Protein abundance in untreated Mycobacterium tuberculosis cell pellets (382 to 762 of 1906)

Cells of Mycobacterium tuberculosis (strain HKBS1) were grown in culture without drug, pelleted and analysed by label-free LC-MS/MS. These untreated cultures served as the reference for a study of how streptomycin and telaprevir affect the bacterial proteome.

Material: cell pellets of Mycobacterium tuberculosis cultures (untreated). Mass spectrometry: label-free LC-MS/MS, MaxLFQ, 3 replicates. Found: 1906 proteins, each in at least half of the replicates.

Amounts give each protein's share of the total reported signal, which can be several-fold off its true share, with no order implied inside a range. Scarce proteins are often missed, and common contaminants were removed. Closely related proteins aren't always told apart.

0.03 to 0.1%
gene name	accession	protein
accE5	P96886	Biotin-dependent acetyl-/propionyl-coenzyme A carboxylase epsilon subunit
aceE	P9WIS9	Pyruvate dehydrogenase E1 component
adhC	P9WQC5	NADP-dependent alcohol dehydrogenase C
adk	P9WKF5	Adenylate kinase
alaS	P9WFW7	Alanine--tRNA ligase
amiC	P9WQ95	Putative amidase AmiC
argB	P9WQ01	Acetylglutamate kinase
aroG	O53512	Phospho-2-dehydro-3-deoxyheptonate aldolase AroG
asd	P9WNX5	Aspartate-semialdehyde dehydrogenase
atpC	P9WPV1	ATP synthase epsilon chain
bacA	P9WQI9	Hydrophilic compounds import ATP-binding/permease protein BacA
bcpB	P9WID9	Putative peroxiredoxin Rv1608c
bioB	P9WPQ7	Biotin synthase
birA	I6YFP0	Biotin--[acetyl-CoA-carboxylase] ligase
bpoC	P9WNH1	Putative non-heme bromoperoxidase BpoC
carD	P9WJG3	RNA polymerase-binding transcription factor CarD
cas6	P9WPJ1	CRISPR-associated endoribonuclease Cas6
cfp32	P9WIR3	Putative glyoxylase CFP32
clpB	P9WPD1	Chaperone protein ClpB
cmaA1	P9WPB7	Cyclopropane mycolic acid synthase 1
coaBC	P9WNZ1	Coenzyme A biosynthesis bifunctional protein CoaBC
cobQ	P9WP95	Cobyric acid synthase
ctpC	P9WPT5	Manganese-exporting P-type ATPase
ctpV	P9WPS3	Probable copper-exporting P-type ATPase V
cut6	O53581	Carboxylesterase/lipase Culp6
cyp135B1	P9WPM9	Putative cytochrome P450 135B1
cysA1	P9WHF9	Putative thiosulfate sulfurtransferase
cysO	P9WP33	Sulfur carrier protein CysO
cysQ	P9WKJ1	3'-phosphoadenosine 5'-phosphate phosphatase
def	P9WIJ3	Peptide deformylase
desA3	P9WNZ3	NADPH-dependent stearoyl-CoA 9-desaturase
dgt	P9WNY7	Deoxyguanosinetriphosphate triphosphohydrolase-like protein
dhaA	P9WMR9	Haloalkane dehalogenase 3
dnaJ2	P9WNV7	Chaperone protein DnaJ 2
dop	P9WNU9	Pup deamidase/depupylase
dprE2	P9WGS9	Decaprenylphosphoryl-2-keto-beta-D-erythro-pentose reductase
eccB5	P9WNQ9	ESX-5 secretion system ATPase EccB5
eccC5	P9WNA5	ESX-5 secretion system protein EccC5
eccD5	P9WNP9	ESX-5 secretion system protein EccD5
echA6	P9WNP1	Probable enoyl-CoA hydratase EchA6
efp	P9WNM3	Elongation factor P
end	P9WQ13	Probable endonuclease 4
ephG	O33283	Epoxide hydrolase EphG
espB	P9WJD9	ESX-1 secretion-associated protein EspB
espD	P9WJD5	ESX-1 secretion-associated protein EspD
espH	O69732	ESX-1 secretion-associated protein EspH
esxJ	P9WNJ9	ESAT-6-like protein EsxJ
ethA	P9WNF9	FAD-containing monooxygenase EthA
fabG3	P9WGT1	3-alpha-(or 20-beta)-hydroxysteroid dehydrogenase
fadA4	P9WG69	Probable acetyl-CoA acetyltransferase
fadB	CCP43608.1	Probable fatty oxidation protein FadB
fadD21	P9WQ49	Putative fatty-acid--CoA ligase FadD21
fadD36	CCP43949.1	Probable fatty-acid-CoA ligase FadD36 (fatty-acid-CoA synthetase) (fatty-acid-CoA synthase)
fadD5	CCP42892.1	Probable fatty-acid-CoA ligase FadD5 (fatty-acid-CoA synthetase) (fatty-acid-CoA synthase)
fadD6	O05307	Medium/long-chain-fatty-acid--CoA ligase FadD6
fadE25	P9WQG1	Probable acyl-CoA dehydrogenase FadE25
fadE6	CCP43000.1	Probable acyl-CoA dehydrogenase FadE6
fba	P9WQA3	Fructose-bisphosphate aldolase
ftsH	P9WQN3	ATP-dependent zinc metalloprotease FtsH
fumC	P9WN93	Fumarate hydratase class II
gcvT	P9WN51	Aminomethyltransferase
glcB	P9WK17	Malate synthase G
glf	P9WIQ1	UDP-galactopyranose mutase
glgE	P9WQ17	Alpha-1,4-glucan:maltose-1-phosphate maltosyltransferase
glgP	P9WMW1	Glycogen phosphorylase
glmM	P9WN41	Phosphoglucosamine mutase
glpD2	P9WN79	Glycerol-3-phosphate dehydrogenase 2
glpX	P9WN21	Fructose-1,6-bisphosphatase class 2
grcC1	O06428	Nonaprenyl diphosphate synthase
guaA	P9WMS7	GMP synthase [glutamine-hydrolyzing]
guaB1	P9WKI3	GMP reductase
hemL	P9WMN9	Glutamate-1-semialdehyde 2,1-aminomutase
hip1	P9WHR3	Serine protease Hip1
hrcA	P9WMK3	Heat-inducible transcription repressor HrcA
hsp	CCP42980.1	Heat shock protein Hsp (heat-stress-induced ribosome-binding protein A)
ideR	P9WMH1	Iron-dependent repressor IdeR
ilvB1	P9WG41	Acetolactate synthase large subunit IlvB1
ilvX	O53554	Putative acetolactate synthase large subunit IlvX
kgd	P9WIS5	Multifunctional 2-oxoglutarate metabolism enzyme
khpA	P9WFM7	RNA-binding protein KhpA
korA	O53182	2-oxoglutarate oxidoreductase subunit KorA
korB	O53181	2-oxoglutarate oxidoreductase subunit KorB
leuD	P9WK95	3-isopropylmalate dehydratase small subunit
lexA	P9WHR7	LexA repressor
lipN	P95125	Carboxylic ester hydrolase LipN
lppZ	CCP45812.1	Probable conserved lipoprotein LppZ
lpqL	P96264	Probable lipoprotein aminopeptidase LpqL
lpqN	O53780	Lipoprotein LpqN
lprA	P9WK55	Lipoprotein LprA
lprB	P9WK53	Putative lipoprotein LprB
lucA	O69690	Lipid uptake coordinator A
mak	O07177	Maltokinase
mce1A	CCP42895.1	Mce-family protein Mce1A
mce1F	CCP42900.1	Mce-family protein Mce1F
menF	P9WFW9	Putative isochorismate synthase MenF
mmaA3	P0CH91	Methoxy mycolic acid synthase MmaA3
mmpL3	P9WJV5	Trehalose monomycolate exporter MmpL3
mmpL4	P9WJV3	Siderophore exporter MmpL4
mmpL5	P9WJV1	Siderophore exporter MmpL5
mmpL7	P9WJU7	Phthiocerol dimycocerosate exporter MmpL7
mmpS3	P9WJT1	Probable transport accessory protein MmpS3
mmpS5	P9WJS7	Siderophore export accessory protein MmpS5
moaB2	CCP43734.1	
moeZ	P9WMN7	Probable adenylyltransferase/sulfurtransferase MoeZ
mpa	P9WQN5	Proteasome-associated ATPase
mpt64	P9WIN9	Immunogenic protein MPT64
mpt83	P9WNF3	Cell surface glycolipoprotein MPT83
mrp	P9WJN7	Iron-sulfur cluster carrier protein
mscL	P9WJN5	Large-conductance mechanosensitive channel
mtcA1	P9WPJ7	Beta-carbonic anhydrase 1
mtcA2	P9WPJ9	Carbonic anhydrase 2
mviN	P9WJK3	Probable peptidoglycan biosynthesis protein MviN
mycP3	O53695	Mycosin-3
nadA	P9WJK1	Quinolinate synthase
nadC	P9WJJ7	Nicotinate-nucleotide pyrophosphorylase [carboxylating]
ndhA	P95200	Type II NADH:quinone oxidoreductase NdhA
nuoC	P9WJH3	NADH-quinone oxidoreductase subunit C
nuoD	P9WJH5	NADH-quinone oxidoreductase subunit D
nuoI	P9WJG9	NADH-quinone oxidoreductase subunit I
nuoJ	CCP45965.1	Probable NADH dehydrogenase I (chain J) NuoJ (NADH-ubiquinone oxidoreductase chain J)
nuoL	P9WIW1	NADH-quinone oxidoreductase subunit L
nuoN	P9WIW9	NADH-quinone oxidoreductase subunit N
otsA	P9WN11	Trehalose-6-phosphate synthase
pafA	P9WNU7	Pup--protein ligase
pca	CCP45771.1	Probable pyruvate carboxylase Pca (pyruvic carboxylase)
pdtaR	P9WGM3	Transcriptional regulatory protein PdtaR
pdxS	P9WII9	Pyridoxal 5'-phosphate synthase subunit PdxS
pepD	O53896	Serine protease PepD
pfkB	P9WID3	ATP-dependent 6-phosphofructokinase isozyme 2
pheT	P9WFU1	Phenylalanine--tRNA ligase beta subunit
pknG	P9WI73	Serine/threonine-protein kinase PknG
pks12	I6XD69	Mycoketide-CoA synthase
pks16	O05598	Putative ligase Rv1013
pntAa	CCP42880.1	Probable NAD(P) transhydrogenase (subunit alpha) PntAa [first part
pntB	CCP42882.1	
polA	P9WNU5	DNA polymerase I
ppa	P9WI55	Inorganic pyrophosphatase
PPE20	P9WI23	Uncharacterized PPE family protein PPE20
PPE51	P9WHY3	Transporter PPE51
PPE60	CCP46300.1	PE family protein PPE60
ppk2	O05877	GDP-polyphosphate phosphotransferase
ppm1	O53493	Bifunctional apolipoprotein N-acyltransferase/polyprenol monophosphomannose synthase
ppsC	P96202	Phenolphthiocerol/phthiocerol polyketide synthase subunit C
pra	P9WIM7	Proline-rich antigen homolog
prs	P9WKE3	Ribose-phosphate pyrophosphokinase
psd	P9WHQ5	Phosphatidylserine decarboxylase proenzyme
pstB2	P9WQK9	Phosphate import ATP-binding protein PstB 2
pstP	P9WHW5	Serine/threonine protein phosphatase PstP
pstS2	P9WGT9	Phosphate-binding protein PstS 2
pstS3	P9WGT7	Phosphate-binding protein PstS 3
purM	CCP43557.1	Probable phosphoribosylformylglycinamidine CYCLO-ligase PurM (AIRS) (phosphoribosyl-aminoimidazole synthetase) (air synthase)
pyk	P9WKE5	Pyruvate kinase
pyrG	P9WHK7	CTP synthase
rbfA	P9WHJ7	Ribosome-binding factor A
rhlE	CCP46027.1	Probable ATP-dependent RNA helicase RhlE
ribBA	P9WHF1	Riboflavin biosynthesis protein RibBA
ribD	P9WPH1	Riboflavin biosynthesis protein RibD
rpoZ	P9WGY5	DNA-directed RNA polymerase subunit omega
rskA	P9WGX5	Anti-sigma-K factor RskA
Rv0036c	P9WM91	Uncharacterized protein Rv0036c
Rv0042c	CCP42764.1	Possible transcriptional regulatory protein (probably MarR-family)
Rv0072	P9WG17	Uncharacterized ABC transporter permease Rv0072
Rv0144	CCP42869.1	Probable transcriptional regulatory protein (possibly TetR-family)
Rv0146	P9WFJ3	Putative S-adenosyl-L-methionine-dependent methyltransferase Rv0146
Rv0177	CCP42903.1	Probable conserved Mce associated protein
Rv0178	CCP42904.1	Probable conserved Mce associated membrane protein
Rv0180c	CCP42906.1	Probable conserved transmembrane protein
Rv0227c	CCP42955.1	Probable conserved membrane protein
Rv0281	P9WFI9	Putative S-adenosyl-L-methionine-dependent methyltransferase Rv0281
Rv0394c	CCP43124.1	Possible secreted protein
Rv0412c	CCP43143.1	Possible conserved membrane protein
Rv0428c	P96274	Probable histone acetyltransferase Rv0428c
Rv0455c	CCP43186.1	Conserved protein
Rv0464c	CCP43197.1	Conserved protein
Rv0504c	P9WFK3	UPF0336 protein Rv0504c
Rv0525	O06391	Uncharacterized protein Rv0525
Rv0530	CCP43267.1	Conserved protein
Rv0547c	O06413	Fatty acyl-CoA reductase Rv0547c
Rv0566c	P9WFK9	Nucleotide-binding protein Rv0566c
Rv0572c	P9WM81	Uncharacterized protein Rv0572c
Rv0613c	CCP43353.1	Unknown protein
Rv0635	P9WFK1	UPF0336 protein Rv0635
Rv0637	P9WFJ9	UPF0336 protein Rv0637
Rv0647c	P9WQI1	Uncharacterized protein Rv0647c
Rv0688	CCP43431.1	Putative ferredoxin reductase
Rv0795	P9WKH5	Insertion element IS6110 uncharacterized 12.0 kDa protein
Rv0801	CCP43549.1	Conserved protein
Rv0825c	CCP43573.1	Conserved protein
Rv0898c	P9WKP5	Uncharacterized protein Rv0898c
Rv0968	P9WKL9	Uncharacterized protein Rv0968
Rv1006	CCP43756.1	Unknown protein
Rv1096	CCP43849.1	Possible glycosyl hydrolase
Rv1106c	P9WQP7	3 beta-hydroxysteroid dehydrogenase/Delta 5-->4-isomerase
Rv1109c	P9WM59	Uncharacterized protein Rv1109c
Rv1144	P9WGQ7	Uncharacterized oxidoreductase Rv1144
Rv1191	CCP43947.1	Conserved protein
Rv1194c	CCP43950.1	Conserved protein
Rv1215c	CCP43971.1	Conserved protein
Rv1245c	CCP44001.1	Probable short-chain type dehydrogenase/reductase
Rv1261c	P9WP13	F420H(2)-dependent quinone reductase Rv1261c
Rv1262c	P9WML1	Uncharacterized HIT-like protein Rv1262c
Rv1269c	P9WM45	Protein Rv1269c
Rv1279	P9WMV5	Uncharacterized GMC-type oxidoreductase Rv1279
Rv1324	P9WG61	Uncharacterized protein Rv1324
Rv1404	CCP44163.1	Probable transcriptional regulatory protein
Rv1540	P9WHQ3	Uncharacterized RNA pseudouridine synthase Rv1540
Rv1558	P9WP11	F420H(2)-dependent quinone reductase Rv1558
Rv1593c	CCP44357.1	Conserved protein
Rv1598c	CCP44362.1	Conserved protein
Rv1683	CCP44448.1	Possible bifunctional enzyme
Rv1697	CCP44462.1	Conserved hypothetical protein
Rv1732c	CCP44498.1	Conserved protein
Rv1747	O65934	ABC transporter ATP-binding/permease protein Rv1747
Rv1751	CCP44517.1	Probable oxidoreductase
Rv1769	CCP44536.1	Conserved protein
Rv1813c	P9WLS1	Uncharacterized protein Rv1813c
Rv1829	P9WLR5	Uncharacterized protein Rv1829
Rv1836c	P9WLQ9	Uncharacterized protein Rv1836c
Rv1856c	P9WGQ1	Putative oxidoreductase Rv1856c
Rv1875	CCP44641.1	Conserved protein
Rv2042c	CCP44815.1	Conserved protein
Rv2054	CCP44827.1	Conserved protein
Rv2129c	CCP44904.1	Probable oxidoreductase
Rv2137c	CCP44912.1	Conserved hypothetical protein
Rv2140c	P9WFN1	UPF0098 protein Rv2140c
Rv2184c	O53518	Protein Rv2184c
Rv2203	P9WLI7	Uncharacterized protein Rv2203
Rv2216	P9WGP7	Epimerase family protein Rv2216
Rv2219	P9WLI1	Uncharacterized protein Rv2219
Rv2237A	CCP45017.1	Conserved protein
Rv2258c	O53532	S-adenosylmethionine-dependent methyltransferase Rv2258c
Rv2271	P9WLF7	Uncharacterized protein Rv2271
Rv2294	P9WQ83	Putative cystathionine beta-lyase
Rv2345	P9WFJ5	UPF0603 protein Rv2345
Rv2449c	O53176	Putative trans-acting enoyl reductase Rv2449c
Rv2484c	P9WKB3	Putative diacyglycerol O-acyltransferase Rv2484c
Rv2536	CCP45331.1	Probable conserved transmembrane protein
Rv2603c	P9WGA5	Probable transcriptional regulatory protein Rv2603c
Rv2778c	CCP45577.1	Conserved protein
Rv2782c	P9WHT5	Uncharacterized zinc protease Rv2782c
Rv2951c	P9WIB7	Phthiodiolone/phenolphthiodiolone dimycocerosates ketoreductase
Rv2953	P9WGV5	Trans-acting enoyl reductase
Rv2954c	CCP45758.1	Hypothetical protein
Rv3038c	CCP45847.1	Conserved protein
Rv3040c	CCP45849.1	Conserved protein
Rv3050c	CCP45859.1	Probable transcriptional regulatory protein (probably AsnC-family)
Rv3075c	CCP45884.1	Conserved protein
Rv3090	O05769	Protease Rv3090
Rv3143	P9WGL7	Uncharacterized response regulatory protein Rv3143
Rv3193c	P9WFL3	UPF0182 protein Rv3193c
Rv3196A	CCP46009.1	Unknown protein
Rv3200c	CCP46015.1	Possible transmembrane cation transporter
Rv3205c	CCP46020.1	Conserved protein
Rv3272	P96877	Probable fatty acyl-CoA transferase Rv3272
Rv3292	P9WL01	2-oxoadipate dioxygenase/decarboxylase
Rv3401	P9WN13	Uncharacterized glycosyl hydrolase Rv3401
Rv3438	CCP46260.1	Conserved protein
Rv3633	P9WI89	Uncharacterized protein Rv3633
Rv3669	CCP46492.1	Probable conserved transmembrane protein
Rv3671c	P9WHR9	Serine protease Rv3671c
Rv3688c	CCP46512.1	Conserved protein
Rv3719	CCP46545.1	Conserved protein
Rv3726	CCP46553.1	Possible dehydrogenase
Rv3747	CCP46574.1	Conserved protein
Rv3788	P9WKW7	Uncharacterized protein Rv3788
Rv3796	CCP46625.1	Conserved protein
Rv3816c	CCP46645.1	Possible acyltransferase
Rv3818	P9WH21	Putative Rieske 2Fe-2S iron-sulfur protein Rv3818
Rv3888c	CCP46717.1	Probable conserved membrane protein
Rv3920c	CCP46749.1	Conserved protein similar to jag protein
secD	P9WGP1	Protein translocase subunit SecD
secE	P9WGN7	Protein translocase subunit SecE
secF	P9WGN9	Protein translocase subunit SecF
senX3	P9WGK5	Sensor-like histidine kinase SenX3
sigA	P9WGI1	RNA polymerase sigma factor SigA
smc	P9WGF3	Chromosome partition protein Smc
ssb	P9WGD5	Single-stranded DNA-binding protein
tal	P9WG33	Transaldolase
tesA	P9WQD5	Thioesterase TesA
thiC	P9WG79	Phosphomethylpyrimidine synthase
tkt	P9WG25	Transketolase
trpA	P9WFY1	Tryptophan synthase alpha chain
uvrA	P9WQK7	UvrABC system protein A
whiA	P9WF45	Probable cell division protein WhiA
yidC	P9WIT5	Membrane protein insertase YidC

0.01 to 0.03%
gene name	protein id	protein name
ahpE	P9WIE3	Alkyl hydroperoxide reductase E
arfA	P9WIU5	Peptidoglycan-binding protein ArfA
bpa	P9WKX3	Bacterial proteasome activator
cei	I6Y1I5	Cell envelope integrity protein Cei
cinA	P9WPE3	CinA-like protein
clpX	P9WPB9	ATP-dependent Clp protease ATP-binding subunit ClpX
ctpF	P9WPS9	Probable cation-transporting ATPase F
cut2	P9WP41	Probable carboxylesterase Culp2
cut7	P9WP43	Carboxylesterase Culp1
dnaA	P9WNW3	Chromosomal replication initiator protein DnaA
eccE5	P9WJE3	ESX-5 secretion system protein EccE5
echA1	CCP42950.1	Probable enoyl-CoA hydratase EchA1 (enoyl hydrase) (unsaturated acyl-CoA hydratase) (crotonase)
espA	P9WJE1	ESX-1 secretion-associated protein EspA
fgd1	P9WNE1	F420-dependent glucose-6-phosphate dehydrogenase
fhaB	P9WJB5	FHA domain-containing protein FhaB
fmt	P9WND3	Methionyl-tRNA formyltransferase
ftsY	P9WGD9	Signal recognition particle receptor FtsY
galU	CCP43743.1	
glmS	P9WN49	Glutamine--fructose-6-phosphate aminotransferase [isomerizing]
glnB	P9WN31	Nitrogen regulatory protein P-II
glnH	CCP43142.1	Probable glutamine-binding lipoprotein GlnH (GLNBP)
glpQ2	O07244	Probable glycerophosphodiester phosphodiesterase 2
glyA1	P9WGI9	Serine hydroxymethyltransferase 1
hisN	P95189	Histidinol-phosphatase
htdY	I6YBZ8	3-hydroxyacyl-thioester dehydratase Y
ilvD	P9WKJ5	Dihydroxy-acid dehydratase
ispD	P9WKG9	2-C-methyl-D-erythritol 4-phosphate cytidylyltransferase
lipE	CCP46604.1	Probable lipase LipE
lipI	P71668	Esterase LipI
lipM	Q50681	Probable carboxylic ester hydrolase LipM
lprF	P9WK47	Putative diacylated glycolipid transporter LprF
mce4F	CCP46316.1	Mce-family protein Mce4F
murE	P9WJL3	UDP-N-acetylmuramoyl-L-alanyl-D-glutamate--2,6-diaminopimelate ligase
murF	P9WJL1	UDP-N-acetylmuramoyl-tripeptide--D-alanyl-D-alanine ligase
nadB	P9WJJ9	L-aspartate oxidase
nrdR	P9WIZ1	Transcriptional repressor NrdR
nuoB	P9WJH1	NADH-quinone oxidoreductase subunit B
nuoF	P9WIV7	NADH-quinone oxidoreductase subunit F
pcnA	CCP46736.1	Probable poly(A) polymerase PcnA (polynucleotide adenylyltransferase) (NTP polymerase) (RNA adenylating enzyme) (poly(A) polymerase)
PE31	CCP46299.1	PE family protein PE31
pepN	CCP45260.1	Probable aminopeptidase N PepN (Lysyl aminopeptidase) (LYS-AP) (alanine aminopeptidase)
pgk	P9WID1	Phosphoglycerate kinase
phoH2	O53443	Protein PhoH2
phoR	CCP43505.1	Possible two component system response sensor kinase membrane associated PhoR
phoU2	P9WI95	Phosphate-specific transport system accessory protein PhoU homolog 2
plsC	CCP45277.1	
ppk	P9WHV9	Polyphosphate kinase
prcA	P9WHU1	Proteasome subunit alpha
priA	P9WMM5	Phosphoribosyl isomerase A
prrB	P9WGK7	Sensor-type histidine kinase PrrB
rbpA	P9WHJ5	RNA polymerase-binding protein RbpA
rph	P9WGZ7	Ribonuclease PH
rpiB	P9WKD7	Ribose-5-phosphate isomerase B
rshA	P9WJ69	Anti-sigma factor RshA
Rv0073	P9WQK5	Uncharacterized ABC transporter ATP-binding protein Rv0073
Rv0176	CCP42902.1	Probable conserved Mce associated transmembrane protein
Rv0308	CCP43038.1	Probable conserved integral membrane protein
Rv0383c	CCP43113.1	Possible conserved secreted protein
Rv0818	CCP43566.1	Transcriptional regulatory protein
Rv0927c	P9WGQ5	Uncharacterized oxidoreductase Rv0927c
Rv1019	CCP43769.1	Probable transcriptional regulatory protein (probably TetR-family)
Rv1220c	P9WJZ7	Probable O-methyltransferase Rv1220c
Rv1232c	CCP43988.1	Conserved protein
Rv1301	P9WGC9	Putative threonylcarbamoyl-AMP synthase
Rv1476	O53167	Membrane protein Rv1476
Rv1480	P9WLX5	Uncharacterized protein Rv1480
Rv1498A	CCP44260.1	Conserved protein
Rv1513	CCP44277.1	Conserved protein
Rv1676	CCP44441.1	Unknown protein
Rv1708	P9WLT1	Uncharacterized protein Rv1708
Rv1978	CCP44747.1	Conserved protein
Rv1993c	P9WLP5	Uncharacterized protein Rv1993c
Rv2175c	O53509	DNA-binding protein Rv2175c
Rv2305	P9WLD1	Uncharacterized protein Rv2305
Rv2406c	CCP45197.1	Conserved protein
Rv2411c	P9WLA9	Uncharacterized protein Rv2411c
Rv2531c	CCP45326.1	Probable amino acid decarboxylase
Rv2694c	CCP45492.1	Conserved protein
Rv2766c	CCP45565.1	Probable short-chain type dehydrogenase/reductase
Rv3057c	CCP45866.1	Probable short chain alcohol dehydrogenase/reductase
Rv3213c	CCP46029.1	Possible SOJ/para-related protein
Rv3400	P9WKZ7	Beta-phosphoglucomutase
Rv3412	P9WKY9	Uncharacterized protein Rv3412
Rv3480c	P9WKA7	Putative diacyglycerol O-acyltransferase Rv3480c
Rv3644c	CCP46467.1	Possible DNA polymerase
Rv3683	CCP46507.1	Conserved protein
Rv3732	CCP46559.1	Conserved protein
Rv3814c	CCP46643.1	Possible acyltransferase
serB1	P9WGJ3	Phosphoserine phosphatase SerB1
sppA	CCP43468.1	Possible protease IV SppA (endopeptidase IV) (signal peptide peptidase)
sseA	P9WHF7	Putative thiosulfate sulfurtransferase SseA
sseB	P9WHF5	Putative thiosulfate sulfurtransferase SseB
TB8.4	CCP43930.1	
tgs4	P9WKC3	Probable diacyglycerol O-acyltransferase Tgs4
trpB	P9WFX9	Tryptophan synthase beta chain
wbbL	P9WMY3	N-acetylglucosaminyl-diphospho-decaprenol L-rhamnosyltransferase